SLC1A4 Amino acid transporter in Macaca fascicularis

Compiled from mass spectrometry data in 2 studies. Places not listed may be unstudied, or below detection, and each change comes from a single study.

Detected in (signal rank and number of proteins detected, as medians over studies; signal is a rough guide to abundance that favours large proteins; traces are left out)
• cerebral cortex: no. 1500 of 5300 (1 study)
• spinal cord: no. 2200 of 5200 (1 study)

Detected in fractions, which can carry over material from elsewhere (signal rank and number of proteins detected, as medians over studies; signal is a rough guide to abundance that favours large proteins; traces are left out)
• cerebral cortex, synaptosomes: no. 1100 of 7900 (1 study)